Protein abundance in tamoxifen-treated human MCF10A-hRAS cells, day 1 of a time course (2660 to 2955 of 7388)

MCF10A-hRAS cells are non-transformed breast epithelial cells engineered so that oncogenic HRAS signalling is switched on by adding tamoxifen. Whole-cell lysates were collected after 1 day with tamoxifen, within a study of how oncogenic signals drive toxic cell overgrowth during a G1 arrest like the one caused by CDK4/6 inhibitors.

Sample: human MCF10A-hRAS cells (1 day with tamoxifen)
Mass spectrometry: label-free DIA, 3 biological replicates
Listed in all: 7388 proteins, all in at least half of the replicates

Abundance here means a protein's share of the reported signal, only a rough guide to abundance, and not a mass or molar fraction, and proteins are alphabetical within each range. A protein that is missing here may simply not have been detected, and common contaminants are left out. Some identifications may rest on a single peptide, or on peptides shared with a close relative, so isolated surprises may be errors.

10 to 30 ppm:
AAAS Aladin
AAMP Angio-associated migratory cell protein
ABR Active breakpoint cluster region-related protein
ACOT1 Acyl-coenzyme A thioesterase 1
ADD1 Alpha-adducin
ADPGK ADP-dependent glucokinase
AFG2B ATPase family gene 2 protein homolog B
AGO2 Protein argonaute-2
AGPAT5 1-acyl-sn-glycerol-3-phosphate acyltransferase epsilon
AKT1S1 Proline-rich AKT1 substrate 1
AKT2 RAC-beta serine/threonine-protein kinase
ANKZF1 tRNA endonuclease ANKZF1
ANP32E Acidic leucine-rich nuclear phosphoprotein 32 family member E
AQR RNA helicase aquarius
ARFGEF2 Brefeldin A-inhibited guanine nucleotide-exchange protein 2
ARL2 ADP-ribosylation factor-like protein 2
ARL8B ADP-ribosylation factor-like protein 8B
ASAP1 Arf-GAP with SH3 domain, ANK repeat and PH domain-containing protein 1
ASMTL Probable bifunctional dTTP/UTP pyrophosphatase/methyltransferase protein
ATP5F1E/ATP5F1EP2 ATP synthase F(1) complex subunit epsilon, mitochondrial
AUP1 Lipid droplet-regulating VLDL assembly factor AUP1
B4GALT1 Beta-1,4-galactosyltransferase 1
BCAR3 Breast cancer anti-estrogen resistance protein 3
BCAS2 Pre-mRNA-splicing factor SPF27
BCS1L Mitochondrial chaperone BCS1
BPNT2 Golgi-resident adenosine 3',5'-bisphosphate 3'-phosphatase
BROX BRO1 domain-containing protein BROX
BSPRY B box and SPRY domain-containing protein
BTAF1 TATA-binding protein-associated factor 172
CASP1 Caspase-1
CBL E3 ubiquitin-protein ligase CBL
CBX5 Chromobox protein homolog 5
CCDC86 Coiled-coil domain-containing protein 86
CDC42BPG Serine/threonine-protein kinase MRCK gamma
CDK2 Cyclin-dependent kinase 2
CDK9 Cyclin-dependent kinase 9
CEP131 Centrosomal protein of 131 kDa
CEP250 Centrosome-associated protein CEP250
CEPT1 Choline/ethanolaminephosphotransferase 1
CHCHD2P9/CHCHD2 Putative coiled-coil-helix-coiled-coil-helix domain-containing protein CHCHD2P9, mitochondrial
CHD1L Chromodomain-helicase-DNA-binding protein 1-like
CLASP1 CLIP-associating protein 1
CLASP2 CLIP-associating protein 2
CMTR1 Cap-specific mRNA (nucleoside-2'-O-)-methyltransferase 1
COA3 Cytochrome c oxidase assembly factor 3 homolog, mitochondrial
COQ6 Ubiquinone biosynthesis monooxygenase COQ6, mitochondrial
CORO7-PAM16 Coronin
COX7A2L Cytochrome c oxidase subunit 7A2-like, mitochondrial
CPD Carboxypeptidase D
CPSF2 Cleavage and polyadenylation specificity factor subunit 2
CTSC Dipeptidyl peptidase 1
CTTNBP2NL CTTNBP2 N-terminal-like protein
DCAF13 DDB1- and CUL4-associated factor 13
DCUN1D1 DCN1-like protein 1
DDX10 Probable ATP-dependent RNA helicase DDX10
DECR2 Peroxisomal 2,4-dienoyl-CoA reductase [(3E)-enoyl-CoA-producing]
DERA Deoxyribose-phosphate aldolase
DHX37 Probable ATP-dependent RNA helicase DHX37
DIDO1 Death-inducer obliterator 1
DNAJC2 DnaJ homolog subfamily C member 2
DNMT3A DNA (cytosine-5)-methyltransferase 3A
DTD1 D-aminoacyl-tRNA deacylase 1
DUSP3 Dual specificity protein phosphatase 3
ECSIT Evolutionarily conserved signaling intermediate in Toll pathway, mitochondrial
EMC3 ER membrane protein complex subunit 3
EP400 E1A-binding protein p400
EPB41L4B Band 4.1-like protein 4B
EPHB4 Ephrin type-B receptor 4
EPS8 Epidermal growth factor receptor kinase substrate 8
ERC1 ELKS/Rab6-interacting/CAST family member 1
ESRP2 Epithelial splicing regulatory protein 2
ETFDH Electron transfer flavoprotein-ubiquinone oxidoreductase, mitochondrial
EXOC3 Exocyst complex component 3
FAHD2A Oxaloacetate tautomerase FAHD2A, mitochondrial
FGD4 FYVE, RhoGEF and PH domain-containing protein 4
FIP1L1 Pre-mRNA 3'-end-processing factor FIP1
FMR1 Synaptic functional regulator FMR1
FSIP2 Fibrous sheath-interacting protein 2
FTO Alpha-ketoglutarate-dependent dioxygenase FTO
GALK1 Galactokinase
GALNT3 Polypeptide N-acetylgalactosaminyltransferase 3
GATAD2A Transcriptional repressor p66-alpha
GCDH Glutaryl-CoA dehydrogenase, mitochondrial
GHITM Growth hormone-inducible transmembrane protein
GID8 Glucose-induced degradation protein 8 homolog
GLMN Glomulin
GLYR1 Cytokine-like nuclear factor N-PAC
GMPPB Mannose-1-phosphate guanylyltransferase catalytic subunit beta
GNPNAT1 Glucosamine 6-phosphate N-acetyltransferase
GPHN Gephyrin
GSTZ1 Maleylacetoacetate isomerase
GTF3C4 General transcription factor 3C polypeptide 4
HLA-C HLA class I histocompatibility antigen, C alpha chain
HOOK1 Protein Hook homolog 1
HSPA14 Heat shock 70 kDa protein 14
HTATIP2 Protein HTATIP2
IDH3G Isocitrate dehydrogenase [NAD] subunit gamma, mitochondrial
ILKAP Integrin-linked kinase-associated serine/threonine phosphatase 2C
IMP4 U3 small nucleolar ribonucleoprotein protein IMP4
INTS13 Integrator complex subunit 13
IWS1 Protein IWS1 homolog
KANK1 KN motif and ankyrin repeat domain-containing protein 1
KANSL1 KAT8 regulatory NSL complex subunit 1
KIAA1671 Uncharacterized protein KIAA1671
KIF3A Kinesin-like protein KIF3A
KLC3 Kinesin light chain 3
KNOP1 Lysine-rich nucleolar protein 1
KPNA1 Importin subunit alpha-5
LANCL1 Glutathione S-transferase LANCL1
LCMT1 Leucine carboxyl methyltransferase 1
LEMD2 LEM domain-containing protein 2
LIG3 DNA ligase 3
LLPH Protein LLP homolog
LPCAT1 Lysophosphatidylcholine acyltransferase 1
LRATD2 Protein LRATD2
LRRK1 Leucine-rich repeat serine/threonine-protein kinase 1
LRSAM1 E3 ubiquitin-protein ligase LRSAM1
LSG1 Large subunit GTPase 1 homolog
LSM1 U6 snRNA-associated Sm-like protein LSm1
LSM8 U6 snRNA-associated Sm-like protein LSm8
LUC7L3 Luc7-like protein 3
LZIC Protein LZIC
MAPK13 Mitogen-activated protein kinase 13
MARCKS Myristoylated alanine-rich C-kinase substrate
MBNL1 Muscleblind-like protein 1
MBNL2 Muscleblind-like protein 2
MET Hepatocyte growth factor receptor
METTL13 eEF1A lysine and N-terminal methyltransferase
MFF Mitochondrial fission factor
MFSD10 Major facilitator superfamily domain-containing protein 10
MGAT1 Alpha-1,3-mannosyl-glycoprotein 2-beta-N-acetylglucosaminyltransferase
MICAL3 [F-actin]-monooxygenase MICAL3
MID1IP1 Mid1-interacting protein 1
MINK1 Misshapen-like kinase 1
MON2 Protein MON2 homolog
MOV10 Helicase MOV-10
MRPL14 Large ribosomal subunit protein uL14m
MRPL20 Large ribosomal subunit protein bL20m
MRPL46 Large ribosomal subunit protein mL46
MRPL50 Large ribosomal subunit protein mL50
MRPL55 Large ribosomal subunit protein mL55
MRPL58 Large ribosomal subunit protein mL62
MRPS11 Small ribosomal subunit protein uS11m
MRPS18A Large ribosomal subunit protein mL66
MRTFB Myocardin-related transcription factor B
MSMO1 Methylsterol monooxygenase 1
MT-ATP6 ATP synthase F(0) complex subunit a
MTMR6 Phosphatidylinositol-3,5-bisphosphate 3-phosphatase MTMR6
MTX2 Metaxin-2
MYD88 Myeloid differentiation primary response protein MyD88
MYL1/MYL3 Myosin light chain 1/3, skeletal muscle isoform
MZT2B Mitotic-spindle organizing protein 2B
NCAPG Condensin complex subunit 3
NCAPH Condensin complex subunit 2
NDUFA11 NADH dehydrogenase [ubiquinone] 1 alpha subcomplex subunit 11
NDUFAF4 NADH dehydrogenase [ubiquinone] 1 alpha subcomplex assembly factor 4
NDUFB3 NADH dehydrogenase [ubiquinone] 1 beta subcomplex subunit 3
NDUFB6 NADH dehydrogenase [ubiquinone] 1 beta subcomplex subunit 6
NDUFC2 NADH dehydrogenase [ubiquinone] 1 subunit C2
NDUFS6 NADH dehydrogenase [ubiquinone] iron-sulfur protein 6, mitochondrial
NDUFS7 NADH dehydrogenase [ubiquinone] iron-sulfur protein 7, mitochondrial
NEK7 Serine/threonine-protein kinase Nek7
NEMF Ribosome quality control complex subunit NEMF
NHP2 H/ACA ribonucleoprotein complex subunit 2
NIP7 60S ribosome subunit biogenesis protein NIP7 homolog
NIPSNAP1 Protein NipSnap homolog 1
NIPSNAP2 Protein NipSnap homolog 2
NIPSNAP3A Protein NipSnap homolog 3A
NKRF NF-kappa-B-repressing factor
NRBP1 Nuclear receptor-binding protein
NTMT1 N-terminal Xaa-Pro-Lys N-methyltransferase 1
NUP188 Nucleoporin NUP188
NUP43 Nucleoporin Nup43
NVL Nuclear valosin-containing protein-like
OGT UDP-N-acetylglucosamine--peptide N-acetylglucosaminyltransferase 110 kDa subunit
P3H1 Prolyl 3-hydroxylase 1
P3H2 Prolyl 3-hydroxylase 2
PACS1 Phosphofurin acidic cluster sorting protein 1
PACSIN3 Protein kinase C and casein kinase substrate in neurons protein 3
PADI2 Protein-arginine deiminase type-2
PAIP2 Polyadenylate-binding protein-interacting protein 2
PALS1 Protein PALS1
PANK4 4'-phosphopantetheine phosphatase
PARVA Alpha-parvin
PBRM1 Protein polybromo-1
PCCA Propionyl-CoA carboxylase alpha chain, mitochondrial
PCCB Propionyl-CoA carboxylase beta chain, mitochondrial
PDCD4 Programmed cell death protein 4
PDIA5 Protein disulfide-isomerase A5
PEPD Xaa-Pro dipeptidase
PFDN4 Prefoldin subunit 4
PIGS GPI-anchor transamidase component PIGS
PIK3C2A Phosphatidylinositol 4-phosphate 3-kinase C2 domain-containing subunit alpha
PIR Pirin
PLA2G4A Cytosolic phospholipase A2
PLRG1 Pleiotropic regulator 1
PNPLA6 Patatin-like phospholipase domain-containing protein 6
POLE DNA polymerase epsilon catalytic subunit A
POLR1E DNA-directed RNA polymerase I subunit RPA49
POLR2C DNA-directed RNA polymerase II subunit RPB3
POLR2G DNA-directed RNA polymerase II subunit RPB7
POLR2H DNA-directed RNA polymerases I, II, and III subunit RPABC3
POLR3A DNA-directed RNA polymerase III subunit RPC1
PPT1 Palmitoyl-protein thioesterase 1
PPWD1 Peptidylprolyl isomerase domain and WD repeat-containing protein 1
PRKAA1 5'-AMP-activated protein kinase catalytic subunit alpha-1
PRMT3 Protein arginine N-methyltransferase 3
PRRC2B Protein PRRC2B
PTK7 Inactive tyrosine-protein kinase 7
PTRHD1 Putative peptidyl-tRNA hydrolase PTRHD1
PWP1 Periodic tryptophan protein 1 homolog
PYCR1 Pyrroline-5-carboxylate reductase 1, mitochondrial
QKI KH domain-containing RNA-binding protein QKI
RAB11FIP5 Rab11 family-interacting protein 5
RAB3D Ras-related protein Rab-3D
RAB5A Ras-related protein Rab-5A
RAP2C Ras-related protein Rap-2c
RAPH1 Ras-associated and pleckstrin homology domains-containing protein 1
RBM10 RNA-binding protein 10
RBM12B RNA-binding protein 12B
RBM19 Probable RNA-binding protein 19
RCL1 RNA 3'-terminal phosphate cyclase-like protein
RFC4 Replication factor C subunit 4
RGS10 Regulator of G-protein signaling 10
RIDA 2-iminobutanoate/2-iminopropanoate deaminase
RPA3 Replication protein A 14 kDa subunit
RPL22L1 Ribosomal protein eL22-like
RRAS Ras-related protein R-Ras
RRP15 RRP15-like protein
RTKN Rhotekin
RTN3 Reticulon-3
SCRN1 Secernin-1
SEPTIN10 Septin-10
SF3B4 Splicing factor 3B subunit 4
SF3B6 Splicing factor 3B subunit 6
SGPL1 Sphingosine-1-phosphate lyase 1
SIKE1 Suppressor of IKBKE 1
SIL1 Nucleotide exchange factor SIL1
SLAIN2 SLAIN motif-containing protein 2
SLC35A4 SLC35A4 upstream open reading frame protein
SLC35B2 Adenosine 3'-phospho 5'-phosphosulfate transporter 1
SLC38A2 Sodium-coupled neutral amino acid symporter 2
SLC44A2 Choline transporter-like protein 2
SNAP29 Synaptosomal-associated protein 29
SNCG Gamma-synuclein
SNX27 Sorting nexin-27
SNX9 Sorting nexin-9
SORBS3 Vinexin
SOWAHC Ankyrin repeat domain-containing protein SOWAHC
SPCS1 Microsomal signal peptidase 12 kDa subunit
SPCS3 Signal peptidase complex subunit 3
SRA1 Steroid receptor RNA activator 1
STAG2 Cohesin subunit SA-2
STEAP3 Metalloreductase STEAP3
STK26 Serine/threonine-protein kinase 26
STK38L Serine/threonine-protein kinase 38-like
STX7 Syntaxin-7
TACC2 Transforming acidic coiled-coil-containing protein 2
TANC1 Protein TANC1
TATDN1 Deoxyribonuclease TATDN1
TBC1D15 TBC1 domain family member 15
TBK1 Serine/threonine-protein kinase TBK1
TFB1M Dimethyladenosine transferase 1, mitochondrial
TIMP3 Metalloproteinase inhibitor 3
TMED5 Transmembrane emp24 domain-containing protein 5
TMEM205 Transmembrane protein 205
TNFRSF10A Tumor necrosis factor receptor superfamily member 10A
TNPO3 Transportin-3
TOM1 Target of Myb1 membrane trafficking protein
TOM1L2 TOM1-like protein 2
TPP1 Tripeptidyl-peptidase 1
TRIP13 Pachytene checkpoint protein 2 homolog
TRMT1 tRNA (guanine(26)-N(2))-dimethyltransferase
TRMT61A tRNA (adenine(58)-N(1))-methyltransferase catalytic subunit TRMT61A
TSEN34 tRNA-splicing endonuclease subunit Sen34
TSNAX Translin-associated protein X
TSPO Translocator protein
TTC4 Tetratricopeptide repeat protein 4
TUBGCP3 Gamma-tubulin complex component 3
UAP1L1 UDP-N-acetylhexosamine pyrophosphorylase-like protein 1
UBE4A Ubiquitin conjugation factor E4 A
UBQLN4 Ubiquilin-4
UPF3A Regulator of nonsense transcripts 3A
VARS2 Valine--tRNA ligase, mitochondrial
VPS18 Vacuolar protein sorting-associated protein 18 homolog
VPS25 Vacuolar protein-sorting-associated protein 25
VPS35L VPS35 endosomal protein-sorting factor-like
VPS45 Vacuolar protein sorting-associated protein 45
WASL Actin nucleation-promoting factor WASL
WDR46 WD repeat-containing protein 46
WIPF2 WAS/WASL-interacting protein family member 2
WRNIP1 ATPase WRNIP1
XAB2 Pre-mRNA-splicing factor SYF1
XPO4 Exportin-4
ZFP36L2 mRNA decay activator protein ZFP36L2
ZSWIM8 Zinc finger SWIM domain-containing protein 8